# Proteus mirabilis murC, UDP-N-acetylmuramate--L-alanine ligase

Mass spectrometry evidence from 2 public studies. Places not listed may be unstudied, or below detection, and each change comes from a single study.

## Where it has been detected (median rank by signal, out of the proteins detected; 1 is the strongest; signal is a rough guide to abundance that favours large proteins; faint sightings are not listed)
* cultured cells	rank 720 of 1700 (1 study)
* biofilm (Proteus mirabilis with Escherichia coli with Enterococcus faecalis)	rank 1500 of 5700 (1 study)
* biofilm (Proteus mirabilis with Escherichia coli)	rank 1500 of 5300 (1 study)
* biofilm (Proteus mirabilis with Enterococcus faecalis)	rank 1500 of 5000 (1 study)